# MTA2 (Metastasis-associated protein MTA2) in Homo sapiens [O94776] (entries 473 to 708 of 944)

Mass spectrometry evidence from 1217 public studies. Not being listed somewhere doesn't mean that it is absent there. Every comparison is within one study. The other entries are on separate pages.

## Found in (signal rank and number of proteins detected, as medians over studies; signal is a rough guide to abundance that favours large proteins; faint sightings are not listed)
• glioblastoma cells | #1700 of 6400 (5 studies, 640 to 2000)
• RPTEC/TERT1 cells | #1200 of 3300 (2 studies, 1100 to 1300)
• metastatic pancreatic ductal adenocarcinoma tumor | #1800 of 7000 (1 study)
• NUGC cells | #1000 of 2200 (1 study)
• H226 cells | #1200 of 3100 (1 study)
• pancreatic tumor | #1900 of 7600 (3 studies, 1800 to 2200)
• A549 cells (Homo sapiens with Severe acute respiratory syndrome coronavirus 2) | #1400 of 4100 (4 studies, 940 to 1900)
• MUTZ-3 cells | #1400 of 4200 (1 study)
• colon cancer cells | #1700 of 6100 (1 study)
• pancreatic stroma | #1600 of 5300 (1 study)
• proximal tubular epithelial cells | #1700 of 6400 (1 study)
• colorectal adenoma | #1600 of 5200 (2 studies, 1500 to 1600)
• DLD-1 cells | #1300 of 3800 (9 studies, middle half 1100 to 1500)
• pericytes (Homo sapiens with Severe acute respiratory syndrome coronavirus 2) | #1800 of 6500 (1 study)
• MRC-5 cells (Homo sapiens with Simian adenovirus Y25 with Severe acute respiratory syndrome coronavirus 2) | #1700 of 5900 (1 study)
• hematopoietic stem cells | #1300 of 3500 (1 study)
• KM12C cells | #1800 of 6800 (1 study)
• colorectal cancer organoids | #1700 of 6200 (3 studies, 1200 to 2400)
• skin fibroblasts | #1500 of 4400 (7 studies, 580 to 4400)
• trophoblast stem cells | #1600 of 5200 (2 studies, 1500 to 1700)
• pericytes (Homo sapiens with Human immunodeficiency virus 1 with Severe acute respiratory syndrome coronavirus 2) | #1800 of 6500 (1 study)
• Caco-2 cells | #1600 of 5200 (5 studies, 1100 to 2900)
• H9 embryonic stem cells | #1500 of 4600 (1 study)
• patient-derived glioblastoma cells | #1400 of 4100 (1 study)
• SCC-25 cells | #1300 of 3300 (1 study)
• brain organoids (Homo sapiens with Oropouche virus) | #1600 of 5200 (1 study)
• SK-N-SH cells | #1300 of 3300 (1 study)
• monocytes (Homo sapiens with Zika virus) | #1200 of 2800 (1 study)
• dermal lymphatic endothelial cells | #1500 of 4600 (1 study)
• epithelium overlying fibroblastic foci | #1100 of 2500 (1 study)
• DKFZ-BT66 cells | #1700 of 5700 (1 study)
• endothelial colony forming cells | #2100 of 8300 (1 study)
• liver spheroids | #1800 of 5900 (1 study)
• MCF7-TR cells | #1300 of 3100 (1 study)
• SNU-387 cells | #1800 of 6300 (2 studies, 1700 to 1900)
• pancreatic ductal adenocarcinoma cells | #870 of 1400 (1 study)
• RPE1 cells | #1400 of 3800 (4 studies, 1200 to 2100)
• gingival crevicular fluid (Homo sapiens with microbial community) | #1100 of 2500 (1 study)
• WM-266-4 cells | #1100 of 2500 (1 study)
• HGEK-16 gingival keratinocytes (Homo sapiens with Aggregatibacter actinomycetemcomitans) | #1300 of 3300 (1 study)
• NT2-D1 cells | #1600 of 4800 (1 study)
• pancreatic islets | #1800 of 5800 (2 studies, 1100 to 2400)
• MKN cells | #1100 of 2200 (1 study)
• imBMEP-A cells | #1400 of 3500 (1 study)
• iPSC-derived retinal pigment epithelium | #2000 of 7600 (1 study)
• patient-derived tumoroids | #1900 of 6600 (1 study)
• transplanted colon organoids | #1600 of 4700 (1 study)
• skin | #1400 of 3600 (8 studies, middle half 1400 to 1900)
• trophectoderm stem cells | #1300 of 3000 (1 study)
• hTERT-BJ-5ta fibroblasts | #1100 of 2300 (1 study)
• HGEK-16 gingival keratinocytes (Homo sapiens with Aggregatibacter aphrophilus) | #1300 of 3300 (1 study)
• LN-18 cells | #1100 of 2300 (1 study)
• HGEK-16 gingival keratinocytes (Homo sapiens with Aggregatibacter aphrophilus with Aggregatibacter actinomycetemcomitans) | #1400 of 3300 (1 study)
• RMG-1 cells | #1200 of 2500 (1 study)
• endothelial cells | #1500 of 4300 (1 study)
• SK-N-SH cells (Homo sapiens with West Nile virus) | #1300 of 3200 (1 study)
• pelvis | #1700 of 5400 (1 study)
• aortic smooth muscle cells | #1700 of 5300 (1 study)
• esophagus | #1600 of 4600 (4 studies, 1100 to 1900)
• dermal fibroblasts | #1800 of 5700 (9 studies, middle half 1500 to 2400)
• OCI cells | #1300 of 2900 (1 study)
• meibomian gland carcinoma cells | #1500 of 3800 (1 study)
• SK-OV-3 cells | #1600 of 4400 (4 studies, 1200 to 1800)
• cardiac organoids | #1700 of 5200 (2 studies, 1100 to 2300)
• placenta barrier model | #2000 of 7000 (1 study)
• iPSC-derived midbrain progenitor cells | #2000 of 6700 (1 study)
• bone marrow mesenchymal stem cells | #1800 of 5500 (2 studies, 1200 to 2300)
• mature monocyte-derived dendritic cells (Homo sapiens with human herpesvirus 1) | #1500 of 3800 (1 study)
• naive pluripotent stem cells | #1600 of 4300 (1 study)
• SCaBER cells | #1800 of 5400 (1 study)
• NCI-H292 cells | #1100 of 2000 (1 study)
• liver metastasis | #2000 of 7000 (1 study)
• monocyte-derived macrophages | #1700 of 5000 (8 studies, middle half 1200 to 2000)
• SK-N-SH cells (Homo sapiens with Japanese encephalitis virus) | #1400 of 3200 (1 study)
• HepG2 cells | #1900 of 6000 (20 studies, middle half 1300 to 2300)
• NCI-H838 cells | #1400 of 3100 (1 study)
• H292 cells | #1000 of 1700 (1 study)
• pancreatic tumor epithelium | #1400 of 3200 (1 study)
• lung | #1700 of 4700 (7 studies, 1500 to 2300)
• glioblastoma stem cells | #1300 of 2900 (2 studies, 1000 to 1700)
• lung tumor | #1700 of 4700 (5 studies, 1500 to 2600)
• RT-112 cells | #1300 of 2600 (2 studies, 810 to 1700)
• endometrium | #1600 of 4000 (1 study)
• RERF-LC-KJ cells | #1400 of 3300 (1 study)
• pheochromocytoma cells | #1500 of 3600 (1 study)
• HFF-1 cells | #1800 of 5400 (3 studies, 800 to 2000)
• limbal epithelial stem cells | #1600 of 4100 (1 study)
• GAMG cells | #2100 of 7000 (2 studies, 1600 to 2600)
• gingival fibroblasts (Homo sapiens with Human alphaherpesvirus 1) | #1800 of 5200 (1 study)
• SQ20B cells | #1400 of 3200 (1 study)
• monocyte-derived dendritic cells | #1200 of 2100 (1 study)
• skin mast cells | #1400 of 2900 (1 study)
• HPAF-II cells | #1600 of 3800 (2 studies)
• blastocyst | #2000 of 5800 (1 study)
• hepatic stellate cells | #2100 of 6400 (1 study)
• neutrophils | #1400 of 2900 (5 studies, 1200 to 2400)
• KGN cells | #1700 of 4100 (3 studies, 1500 to 1900)
• iPSC-derived astrocytes | #2100 of 6800 (4 studies, 640 to 2600)
• A549 cells (Homo sapiens with Influenza B virus) | #1900 of 5300 (1 study)
• jejunal enteroids | #2100 of 6700 (1 study)
• pancreatic duct-like organoids | #1900 of 5200 (2 studies, 1600 to 2200)
• Capan-2 cells | #1600 of 3700 (2 studies, 1500 to 1700)
• PC-3 and PC-3M cells | #1400 of 2600 (1 study)
• bronchial epithelial cells (Homo sapiens with Severe acute respiratory syndrome coronavirus 2) | #1900 of 5400 (1 study)
• pluripotent stem cell-derived neurons | #1700 of 4100 (1 study)
• exocrine pancreas parenchyma | #2000 of 5900 (1 study)
• exocrine pancreas | #2000 of 5800 (2 studies, 1800 to 2300)
• iPSC-derived cortical neurons | #2000 of 5500 (2 studies, 1400 to 2600)
• skull bone marrow | #1800 of 4300 (1 study)
• dentate gyrus | #1900 of 4900 (1 study)
• H1975 cells | #1500 of 3000 (1 study)
• skin-derived mast cells | #1800 of 4100 (1 study)
• SK-N-BE(2)-C cells | #1900 of 4700 (1 study)
• ascending colon | #1300 of 2300 (1 study)
• epidermis of skin equivalent | #1700 of 3700 (1 study)
• HPDE cells | #1400 of 2500 (1 study)
• honeycomb cyst airway | #1600 of 3500 (1 study)
• PL45 cells | #1400 of 2500 (1 study)
• kidney cortex | #1600 of 3600 (2 studies, 560 to 2700)
• adipose tissue mast cells | #1500 of 3000 (1 study)
• colon | #1800 of 4400 (6 studies, 1200 to 2500)
• iPS cells | #1700 of 3800 (4 studies, 1400 to 1800)
• keratinocytes | #1800 of 4200 (5 studies, 1300 to 2700)
• NCI-H2030 cells | #2100 of 5600 (2 studies, 1800 to 2400)
• melanoma tumor | #1500 of 2700 (1 study)
• bronchial epithelial cells (Homo sapiens with Severe acute respiratory syndrome-related coronavirus) | #2100 of 5400 (1 study)
• MDA-MB-415 cells | #1800 of 4000 (1 study)
• bronchial epithelial cells | #1900 of 4600 (2 studies)
• neuroepithelial stem cells | #1600 of 3200 (1 study)
• mammary xenograft tumor (Homo sapiens with Mus musculus) | #2600 of 8100 (1 study)
• DKFZ-BT40 cells | #2100 of 5600 (1 study)
• colorectal tumor | #1800 of 4000 (5 studies, 1100 to 2600)
• craniopharyngioma | #1700 of 3600 (1 study)
• vertebra bone marrow | #2100 of 5400 (1 study)
• kidney tubules | #2000 of 5000 (1 study)
• brain | #2200 of 5700 (2 studies, 2000 to 2300)
• skull | #2100 of 5100 (1 study)
• kidney | #1900 of 4200 (4 studies, 1400 to 2700)
• OE19 cells | #1700 of 3200 (1 study)
• HFF-1 cells (Homo sapiens with Monkeypox virus) | #1600 of 3000 (1 study)
• cultured breast cell line | #2400 of 6900 (1 study)
• H4 cells | #2100 of 5100 (1 study)
• interventricular septum | #2200 of 5400 (1 study)
• coronary artery endothelial cells | #2000 of 4800 (2 studies, 1800 to 2300)
• HepAD38 cells | #1900 of 4400 (1 study)
• SUIT-2 cells | #1500 of 2500 (1 study)
• hepatocytes | #2100 of 5200 (2 studies, 1900 to 2300)
• intracellular in epithelial cells (Pseudomonas aeruginosa with Homo sapiens) | #1900 of 4200 (1 study)
• BT40 cells | #2000 of 4600 (1 study)
• glioblastoma primary cells | #1700 of 3200 (1 study)
• urothelial tumor cells | #1800 of 3700 (1 study)
• sonicate fluid | #1600 of 2700 (1 study)
• podocytes | #1600 of 2700 (2 studies, 1500 to 1600)
• QH cells | #1800 of 3500 (1 study)
• JSQ-3 cells | #1700 of 3300 (1 study)
• intestinal epithelial cell monolayers | #2200 of 5500 (1 study)
• colon mucosa | #2000 of 4200 (3 studies, 1900 to 2200)
• triple-negative breast cancer cells | #1400 of 2300 (1 study)
• macrophages | #1800 of 3600 (2 studies, 1500 to 2200)
• monocyte-derived mature dendritic cells (Homo sapiens with Human alphaherpesvirus 1) | #1900 of 3900 (1 study)
• SCC61 cells | #1800 of 3300 (1 study)
• cartilage chondrocytes | #1700 of 3100 (1 study)
• organotypic epidermis | #2500 of 6700 (1 study)
• glioblastoma tumor | #1700 of 3100 (1 study)
• retinal pigment epithelium | #2600 of 7100 (1 study)
• colon goblet cells | #2600 of 6800 (1 study)
• ACH-3P cells | #1600 of 2600 (1 study)
• microglia | #2700 of 7200 (1 study)
• ReN-derived astrocytes | #1500 of 2300 (1 study)
• CHLA-266 cells | #1700 of 2700 (1 study)
• ileum | #1900 of 3500 (1 study)
• induced hepatocytes | #2500 of 5900 (1 study)
• adrenal gland | #2700 of 6900 (2 studies, 2200 to 3200)
• BeWo b30 cells | #2000 of 4000 (1 study)
• Huh7 xenograft tumor (Homo sapiens with Mus musculus) | #2100 of 4400 (1 study)
• granulosa cells | #2300 of 5200 (2 studies, 1700 to 3000)
• LGG275 astrocytoma cells | #2400 of 5300 (1 study)
• monocyte-derived mature dendritic cells | #2000 of 3900 (1 study)
• jejunal enterocytes | #2600 of 6200 (1 study)
• synovial fibroblasts | #2600 of 6000 (1 study)
• VL-17A cells | #2600 of 6100 (1 study)
• skin organoid epidermis | #2800 of 7100 (1 study)
• iPSC-derived cardiomyocyte differentiation culture | #2200 of 4400 (1 study)
• ChiPS4 cells | #2100 of 3900 (1 study)
• placental villi (Homo sapiens with Zika virus) | #1900 of 3200 (1 study)
• olfactory neuroepithelial cells | #1800 of 2900 (1 study)
• kidney organoids | #2100 of 3800 (2 studies, 1700 to 2600)
• Hs 766T cells | #1800 of 2700 (1 study)
• stratum corneum | #2000 of 3500 (1 study)
• differentiated neurons | #2000 of 3200 (1 study)
• pancreatic cancer cell lines | #2100 of 3500 (1 study)
• thoracic aorta | #2900 of 6800 (1 study)
• stem cell-derived cardiomyocyte aggregates | #2200 of 4000 (1 study)
• jejunal mucosa | #2800 of 6400 (1 study)
• small airway | #1800 of 2600 (1 study)
• HCC1937 cells | #2200 of 4100 (1 study)
• prostate cancer organoids | #3000 of 7100 (1 study)
• monocyte-derived mature dendritic cells (Homo sapiens with Human alphaherpesvirus 2) | #2200 of 3900 (1 study)
• placental villi | #2000 of 3200 (1 study)
• bone marrow mesenchymal stromal cells | #2500 of 4800 (2 studies, 2300 to 2700)
• adipose-derived stem cells | #2000 of 3100 (1 study)
• intestinal organoid monolayers (Homo sapiens with microbial community) | #2900 of 6300 (1 study)
• mature monocyte-derived dendritic cells | #2200 of 3800 (1 study)
• hippocampal graft (Homo sapiens with Mus musculus) | #3100 of 7600 (1 study)
• head and neck squamous cell carcinoma tumor | #3500 of 9200 (1 study)
• HCT-15 cells | #2800 of 5900 (2 studies, 1500 to 4100)
• iPSC-derived dopaminergic neurons | #3500 of 8800 (1 study)
• primary hepatocytes | #2800 of 5400 (2 studies, 2500 to 3100)
• prefrontal cortex | #3500 of 8500 (1 study)
• liver | #2800 of 5200 (8 studies, middle half 2200 to 3200)
• right atrium | #2900 of 5200 (2 studies, 2500 to 3200)
• SK-HEP-1 cells | #2400 of 3600 (1 study)
• mature monocyte-derived dendritic cells (Homo sapiens with human herpesvirus 2) | #2500 of 3800 (1 study)
• rectal cancer | #2500 of 4000 (1 study)
• Tig120 fibroblasts | #2400 of 3500 (1 study)
• bone marrow mesenchymal progenitor cells | #2400 of 3500 (1 study)
• olfactory mucosa | #2300 of 3300 (1 study)
• choroid plexus organoids | #3200 of 6300 (1 study)
• bronchoalveolar lavage fluid | #2800 of 4600 (1 study)
• stem cell-derived islets | #2900 of 4700 (1 study)
• carotid atherosclerotic plaque | #2800 of 4400 (1 study)
• dental pulp stem cells | #2900 of 4400 (1 study)
• urinary bladder | #3100 of 4600 (1 study)
• left ventricle | #3600 of 6200 (3 studies, 3300 to 4300)
• left atrium | #3400 of 5300 (1 study)
• perirhinal cortex | #3400 of 4900 (1 study)
• white matter | #4200 of 6900 (1 study)
• cultured adipocytes | #4000 of 6000 (1 study)

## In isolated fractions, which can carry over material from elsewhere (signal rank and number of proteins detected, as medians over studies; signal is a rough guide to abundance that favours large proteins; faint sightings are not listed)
• PC-3 cells, extracellular vesicles | #130 of 3600 (1 study)
• fibroblasts, nucleus | #190 of 6600 (1 study)
• fibroblasts, nucleus (Homo sapiens with Murine respirovirus) | #210 of 6600 (1 study)
• HL-60 cells, nucleus | #130 of 1600 (2 studies, 120 to 140)
• KBM-7 cells, chromatin | #190 of 3200 (1 study)
• Huh7 cells, nucleus | #260 of 4200 (1 study)
• HEK293F cells, nucleus | #330 of 5100 (1 study)
• BEAS-2B cells, nucleus | #280 of 3600 (1 study)